# Rattus norvegicus Ppic – Peptidyl-prolyl cis-trans isomerase

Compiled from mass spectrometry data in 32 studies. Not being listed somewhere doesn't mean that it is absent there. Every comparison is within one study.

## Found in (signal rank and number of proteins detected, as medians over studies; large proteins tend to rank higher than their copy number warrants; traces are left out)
* periodontal ligament: no. 100 of 600 (1 study)
* atrial cardiomyocytes: no. 390 of 4400 (1 study)
* bone marrow mesenchymal stromal cells: no. 600 of 7300 (1 study)
* cerebrospinal fluid: no. 270 of 730 (2 studies, 260 to 270)
* kidney: no. 810 of 6200 (4 studies, 750 to 1600)
* kidney tubules: no. 1000 of 5900 (1 study)
* glomerulus: no. 1100 of 6200 (1 study)
* RCS cells: no. 830 of 3400 (1 study)
* primitive heart tube: no. 1300 of 7100 (1 study)
* skin: no. 420 of 780 (1 study)
* cardiac fibroblasts: no. 920 of 2800 (1 study)
* lung: no. 1500 of 7600 (2 studies, 1300 to 1700)
* bronchoalveolar lavage fluid: no. 670 of 1100 (1 study)
* urine: no. 890 of 1900 (1 study)
* cardiomyocytes: no. 1400 of 4000 (3 studies, 1200 to 1900)
* R28 cells: no. 1500 of 4200 (1 study)
* astrocytes: no. 1600 of 3700 (1 study)
* heart primordium: no. 2400 of 7200 (1 study)
* ovary: no. 1600 of 2400 (1 study)
* skeletal muscle: no. 1900 of 3400 (1 study)
* neurointermediate lobe of pituitary: no. 3200 of 7000 (1 study)
* Sertoli cells: no. 2800 of 4400 (1 study)
* left atrium: no. 3200 of 5600 (1 study)
* right atrium: no. 3400 of 5700 (1 study)
* submandibular gland: no. 3100 of 4700 (1 study)
* left ventricle: no. 3400 of 5400 (1 study)
* right ventricle: no. 3500 of 5300 (1 study)
* trigeminal ganglion: no. 3300 of 4800 (1 study)

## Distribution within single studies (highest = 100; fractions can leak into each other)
* kidney 100, lung 27, skeletal muscle 20, testis 2
* tumor cell spheroids 100, angiotumoroids 12, microvascular fragment spheroids 12

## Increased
* MCAO with 7 days reperfusion vs sham [right cerebral cortex of adult rats]: 6.6-fold (n=4)
* MCAO with 14 days reperfusion vs sham [right cerebral cortex of adult rats]: 3.8-fold (n=4)
* doxorubicin vs saline [hearts of young Sprague-Dawley rats, males and females pooled]: 1.6-fold (n=6)
* Tbx18 transduction vs GFP transduction [neonatal rat ventricular myocytes in culture]: 1.6-fold (n=5)

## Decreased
* angiotumoroid (tumor cells plus microvascular fragments) vs tumor cell spheroid [angiotumoroids of primary rat breast tumor cells co-cultured with adipose-derived microvascular fragments in low-attachment culture vs spheroids of primary rat breast tumor cells grown in low-attachment culture]: 8-fold (n=4)
* 3 days of differentiation vs undifferentiated myoblasts [membrane-enriched fraction of rat L6 myoblast cell line differentiated into myotubes]: 1.4-fold (n=3)
* 7-day myotubes vs undifferentiated myoblasts [membrane-enriched fraction of rat L6 myoblast cell line differentiated into myotubes]: 1.8-fold (n=3)

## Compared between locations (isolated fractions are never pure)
* cardiac fibroblasts vs cardiomyocytes [Rattus norvegicus]: 2-fold higher (n=3)
* defect callus with scaffold vs contralateral bone, non-diabetic rats, 21 days [femoral bone tissue of rats]: 1.4-fold higher (n=4)
* defect callus with scaffold vs contralateral bone, diabetic rats, 21 days [femoral bone tissue of rats]: 1.6-fold higher (n=4)
* kidney vs liver [Rattus norvegicus]: quantified only in kidney (n=3)
* lung vs kidney [Rattus norvegicus]: 3.9-fold lower (n=4)
* leg muscle vs kidney [Rattus norvegicus]: 4.5-fold lower (n=4)
* testis vs kidney [Rattus norvegicus]: 42-fold lower (n=4)